**Homo sapiens CCDC88A, Girdin [Q3V6T2] (entries 1 to 208 of 625)**

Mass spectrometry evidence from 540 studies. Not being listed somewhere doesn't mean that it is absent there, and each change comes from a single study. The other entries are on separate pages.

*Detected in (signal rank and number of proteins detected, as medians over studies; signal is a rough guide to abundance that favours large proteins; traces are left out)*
* K029A cells: #190 of 6600 (1 study)
* OCI-Ly1 cells: #240 of 7900 (1 study)
* RC-K8 cells: #330 of 7800 (1 study)
* iPSC-derived neural cells: #420 of 8300 (1 study)
* osteosarcoma cells: #410 of 7100 (1 study)
* THP-1 macrophages (Homo sapiens with Vaccinia virus): #420 of 7200 (1 study)
* iPSC-derived microglia: #400 of 6500 (3 studies, 49 to 2900)
* fibroblasts (Homo sapiens with Murine respirovirus): #420 of 7300 (1 study)
* GSC456 glioblastoma stem cells: #420 of 7000 (1 study)
* embryoid bodies: #460 of 7200 (1 study)
* osteoblasts: #500 of 7100 (1 study)
* NALM-6 cells: #540 of 8100 (1 study)
* iPSC-derived neuronal cells: #580 of 7600 (1 study)
* KBM-7 cells: #610 of 7500 (1 study)
* testis: #440 of 3900 (2 studies, 310 to 560)
* bone marrow mesenchymal stem cells: #610 of 7100 (1 study)
* prefrontal cortex: #730 of 8500 (1 study)
* decidua: #360 of 1900 (1 study)
* giant cell tumor of bone cells: #720 of 7000 (1 study)
* macrophages: #540 of 3900 (1 study)
* induced neurons: #840 of 7600 (3 studies, 830 to 2600)
* NCI-H929 cells: #900 of 8500 (1 study)
* MRC-5 cells: #790 of 5900 (1 study)
* TEX cells: #850 of 6800 (1 study)
* foreskin fibroblasts: #890 of 7200 (1 study)
* TIG-3 cells: #860 of 6700 (1 study)
* mesangial cells: #880 of 6800 (1 study)
* SiHa cells: #410 of 1400 (1 study)
* MRC-5 cells (Homo sapiens with Simian adenovirus Y25 with Severe acute respiratory syndrome coronavirus 2): #850 of 5900 (1 study)
* myotubes: #770 of 4800 (1 study)
* pleura: #830 of 5500 (1 study)
* MEL202 R625G-DEG cells: #1000 of 7900 (1 study)
* 1BR3-hTERT cells: #1000 of 7400 (1 study)
* soleus muscle: #930 of 5800 (1 study)
* C-33 A cells: #480 of 1400 (1 study)
* iPSC-derived astrocytes (Homo sapiens with JC polyomavirus): #1200 of 7600 (1 study)
* A549 cells (Homo sapiens with Simian adenovirus Y25 with Severe acute respiratory syndrome coronavirus 2): #1100 of 6400 (1 study)
* embryonic stem cells: #1300 of 9000 (3 studies, 1300 to 2700)
* SK-MEL-28 cells: #1500 of 11000 (1 study)
* 1321N1 cells: #1500 of 11000 (1 study)
* A549-ACE2 cells: #1200 of 6300 (1 study)
* iPSC-derived retinal pigment epithelium: #1300 of 7600 (1 study)
* MD55A3 cells: #1300 of 7700 (1 study)
* ovarian clear cell carcinoma cells: #1200 of 6100 (1 study)
* synovial membrane: #1300 of 7000 (1 study)
* A549-ACE2 cells (Homo sapiens with Severe acute respiratory syndrome coronavirus 2): #1200 of 6300 (1 study)
* OV81.2 cells: #1300 of 7200 (1 study)
* LM2 cells: #1400 of 7400 (1 study)
* mesenchymal stem cells: #1300 of 6900 (2 studies, 1100 to 1600)
* cancer cell lines: #1400 of 6900 (2 studies, 720 to 2000)
* HFFF-TERT fibroblasts: #1400 of 6900 (2 studies, 980 to 1700)
* SNU-423 cells: #1300 of 6600 (1 study)
* HFFF-TERT fibroblasts (Homo sapiens with Vaccinia virus): #1400 of 6900 (2 studies, 1100 to 1700)
* hTERT RPE-1 cells: #1400 of 7100 (3 studies, 830 to 3500)
* U1 cells (Homo sapiens with Human immunodeficiency virus 1): #1400 of 6400 (1 study)
* iPSC-derived cortical neurons: #1300 of 5500 (2 studies, 240 to 2300)
* saliva: #550 of 1000 (1 study)
* cortical organoids: #1200 of 4900 (3 studies, 260 to 1500)
* monocyte-derived macrophages: #1300 of 5000 (8 studies, middle half 990 to 1900)
* kidney tubular epithelial cells: #1700 of 9200 (1 study)
* anus: #920 of 2600 (1 study)
* luminal progenitor cells: #1400 of 5800 (1 study)
* ARPE-19 cells: #1700 of 8300 (1 study)
* white matter: #1500 of 6900 (1 study)
* HCCLM3 cells: #1400 of 5800 (1 study)
* BT-549 cells: #1600 of 7200 (2 studies, 600 to 2600)
* A-498 cells: #1600 of 7400 (1 study)
* CD34+ hematopoietic stem/progenitor cells: #1600 of 7000 (1 study)
* blastocyst: #1400 of 5800 (1 study)
* heart left ventricle: #1400 of 5500 (3 studies, 740 to 3200)
* D283 Med cells: #1900 of 9600 (1 study)
* U937 cells: #1500 of 5800 (5 studies, 1100 to 2700)
* brain organoids (Homo sapiens with Oropouche virus): #1400 of 5200 (1 study)
* midbrain organoids: #1300 of 4400 (2 studies, 1200 to 1400)
* renal proximal tubular epithelial cells: #1800 of 7500 (1 study)
* renal proximal tubular epithelial cells (Homo sapiens with BK polyomavirus): #1800 of 7500 (1 study)
* temporal cortex: #1500 of 5300 (1 study)
* HFFF2 cells: #1700 of 6700 (1 study)
* iPSC-derived midbrain progenitor cells: #1700 of 6700 (1 study)
* chorionic villi: #820 of 1500 (1 study)
* SEM cells: #1900 of 8100 (1 study)
* skeletal muscle fibers: #1200 of 2800 (2 studies, 1000 to 1300)
* cardiac organoids: #1600 of 5100 (2 studies, 1500 to 1600)
* bone marrow plasma cells: #1700 of 5900 (1 study)
* Burkitt lymphoma tumor: #1500 of 4900 (1 study)
* bronchoalveolar lavage fluid: #1500 of 4600 (1 study)
* A549 cells (Homo sapiens with Influenza A virus): #2100 of 8600 (3 studies, 2100 to 2800)
* valve interstitial cells: #2000 of 7600 (1 study)
* HLE-B3 cells: #1600 of 4600 (1 study)
* hippocampal graft (Homo sapiens with Mus musculus): #2100 of 7600 (1 study)
* PSN1 cells: #2300 of 8900 (1 study)
* MIA PaCa-2 cells: #1900 of 6100 (4 studies, 1100 to 3100)
* iPSC-derived cardioids: #1600 of 4600 (1 study)
* Hep3B2.1-7 cells: #2000 of 6600 (1 study)
* AsPC-1 cells: #2000 of 6700 (1 study)
* cultured breast cell line: #2100 of 6900 (1 study)
* skull bone marrow: #1600 of 4300 (1 study)
* peripheral blood mononuclear cells: #2000 of 6100 (4 studies, 1200 to 4000)
* urinary bladder: #990 of 1600 (1 study)
* hCMEC/D3 cells: #1900 of 5500 (2 studies, 1400 to 2400)
* fibroblasts: #2200 of 7300 (3 studies, 430 to 4900)
* mature monocyte-derived dendritic cells (Homo sapiens with human herpesvirus 2): #1600 of 3800 (1 study)
* SK-MEL-239 cells: #1800 of 4700 (1 study)
* Huh7 cells (Homo sapiens with MERS coronavirus): #2200 of 6900 (1 study)
* skin-derived mast cells: #1700 of 4100 (1 study)
* KM12L4a cells: #2000 of 5600 (1 study)
* mature monocyte-derived dendritic cells: #1600 of 3800 (1 study)
* monocyte-derived dendritic cells: #1200 of 2100 (1 study)
* T-ALL cells: #2300 of 7500 (1 study)
* mature monocyte-derived dendritic cells (Homo sapiens with human herpesvirus 1): #1600 of 3800 (1 study)
* lentoid bodies: #2500 of 8700 (1 study)
* neuroblastoma cells: #1700 of 3800 (1 study)
* GAMG cells: #2300 of 7000 (2 studies, 2000 to 2500)
* pericytes (Homo sapiens with Severe acute respiratory syndrome coronavirus 2): #2200 of 6500 (1 study)
* SIG-M5 cells: #2100 of 5800 (1 study)
* iPSC-derived dopaminergic neurons: #2600 of 8800 (1 study)
* Ewing sarcoma cells: #2400 of 7300 (1 study)
* Mono-Mac-6 cells: #2200 of 6000 (1 study)
* microglia: #2400 of 7200 (1 study)
* THP-1 macrophages: #2000 of 4900 (7 studies, 380 to 2900)
* monocyte-derived mature dendritic cells (Homo sapiens with Human alphaherpesvirus 1): #1800 of 3900 (1 study)
* CA1 region of hippocampus: #2100 of 5300 (1 study)
* SK-N-BE(2) cells (Homo sapiens with Human alphaherpesvirus 3): #2100 of 5600 (1 study)
* UT-7 cells: #2200 of 5900 (1 study)
* HFFF2 cells (Homo sapiens with Human betaherpesvirus 5): #2400 of 6800 (1 study)
* pericytes (Homo sapiens with Human immunodeficiency virus 1 with Severe acute respiratory syndrome coronavirus 2): #2300 of 6500 (1 study)
* monocyte-derived mature dendritic cells: #1800 of 3900 (1 study)
* SiHa cells (Homo sapiens with Human papillomavirus type 16): #1800 of 3900 (1 study)
* hippocampus: #1900 of 4200 (3 studies, 1400 to 2100)
* MM6 cells: #2200 of 5900 (1 study)
* NB4 cells: #2200 of 6000 (1 study)
* KG-1 cells: #2300 of 6000 (1 study)
* Ewing sarcoma xenograft tumors (Homo sapiens with Mus musculus): #2200 of 5600 (1 study)
* JJN-3 cells: #2700 of 8400 (1 study)
* SET-2 cells: #2300 of 5900 (1 study)
* iPSC-derived astrocytes: #2400 of 6800 (4 studies, 1300 to 2500)
* OCI-AML5 cells: #2300 of 5900 (1 study)
* urothelial cells (Homo sapiens with BK polyomavirus): #2600 of 7500 (1 study)
* HFFF-TERT fibroblasts (Homo sapiens with human cytomegalovirus): #2300 of 5800 (1 study)
* urothelial cells: #2600 of 7500 (1 study)
* monocyte-derived mature dendritic cells (Homo sapiens with Human alphaherpesvirus 2): #1900 of 3900 (1 study)
* vertebra bone marrow: #2200 of 5400 (1 study)
* neurons: #2300 of 5800 (1 study)
* double-positive cells: #2300 of 5800 (1 study)
* pericytes: #2500 of 6500 (1 study)
* OVCAR-8 cells: #2400 of 6300 (2 studies, 1100 to 3700)
* ME-1 cells: #2300 of 5800 (1 study)
* LX-2 cells: #2600 of 7300 (2 studies, 2500 to 2800)
* OMM2.5 cells: #1800 of 3400 (1 study)
* AML cells: #2400 of 6000 (3 studies, 660 to 3400)
* pluripotent stem cell-derived neurons: #2000 of 4100 (1 study)
* frontal lobe: #1700 of 3000 (1 study)
* RS4;11 cells: #2400 of 5800 (1 study)
* KMS-34 cells: #2100 of 4700 (1 study)
* HEK293 Flp-In cells: #2900 of 8400 (1 study)
* NLF cells: #1900 of 3600 (1 study)
* A549 cells: #2700 of 7300 (17 studies, middle half 1900 to 4100)
* ML-2 cells: #2400 of 5800 (1 study)
* PL-21 cells: #2400 of 5700 (1 study)
* HFFF-TERT fibroblasts (Homo sapiens with Human betaherpesvirus 5): #2700 of 7000 (2 studies, 2100 to 3200)
* cancer-associated fibroblasts: #2600 of 6700 (2 studies, 1600 to 3600)
* NB1 cells: #2900 of 8300 (2 studies, 720 to 5100)
* OPM-2 cells: #2900 of 8100 (1 study)
* SK-N-BE(2) cells: #2600 of 6600 (2 studies, 2000 to 3200)
* MDA-MB-231 cells: #2500 of 6200 (15 studies, middle half 1800 to 3200)
* COR-L24 cells: #3000 of 8500 (1 study)
* EOL-1 cells: #2500 of 5900 (1 study)
* PLB-985 cells: #2500 of 5900 (1 study)
* Hs 578T cells: #2500 of 5600 (2 studies, 980 to 3900)
* OV231 cells: #2800 of 7200 (1 study)
* entorhinal cortex: #2300 of 4800 (1 study)
* OCI-AML3 cells: #2200 of 4500 (2 studies, 1800 to 2600)
* lung: #3300 of 9800 (2 studies, 1600 to 5000)
* intermediate monocytes: #2100 of 4100 (1 study)
* cerebral cortex: #2500 of 5600 (3 studies, 1700 to 4200)
* medulloblastoma tumor: #3000 of 8300 (1 study)
* A1847 cells: #2200 of 4400 (1 study)
* fibroblasts (Homo sapiens with human cytomegalovirus): #2700 of 6600 (1 study)
* pelvis bone marrow: #2500 of 5500 (1 study)
* medulloblastoma: #2900 of 7700 (2 studies, 2900 to 3000)
* cortical plate: #1700 of 2600 (1 study)
* SH-SY5Y cells: #2900 of 7500 (12 studies, middle half 2000 to 4100)
* patient-derived glioblastoma cells: #2200 of 4100 (1 study)
* Ramos cells: #2700 of 6600 (3 studies, 730 to 3100)
* HUVEC-CS cells: #2600 of 5900 (1 study)
* SKM-1 cells: #2600 of 6000 (1 study)
* RPE1 cells: #2400 of 5100 (2 studies, 2000 to 2900)
* HEL92.1.7 cells: #2600 of 5800 (1 study)
* A673 cells: #2600 of 5900 (2 studies, 1900 to 3300)
* NCI-H292 cells: #2600 of 6000 (1 study)
* KG-1a cells: #2600 of 6000 (1 study)
* NBL-S cells: #2100 of 3900 (1 study)
* SD-1 cells: #2600 of 5700 (1 study)
* MOLT-4 cells: #2700 of 6100 (1 study)
* liver sinusoidal endothelial cells: #2900 of 6800 (1 study)
* RKO cells: #2900 of 7000 (5 studies, 1500 to 3300)
* telencephalic organoids: #2700 of 5900 (1 study)
* A549-hACE2 cells (Homo sapiens with Severe acute respiratory syndrome coronavirus 2): #2900 of 6700 (1 study)
* motor cortex: #1900 of 3000 (1 study)
* iPSC-derived neurons: #2900 of 6900 (5 studies, 1500 to 4400)
* SKOV3-IP1 cells: #2800 of 6300 (1 study)
* SK-OV-3 cells: #2300 of 4400 (2 studies, 2300 to 2400)
* DAOY cells: #3000 of 7000 (1 study)
* Ishikawa cells: #2900 of 6800 (1 study)
* peripheral blood leukemia cells: #2700 of 5600 (1 study)
* HT-1080 cells: #3300 of 8500 (2 studies, 2700 to 3800)
* HPAC cells: #2800 of 6100 (1 study)
* NCI-H2030 cells: #2800 of 6200 (1 study)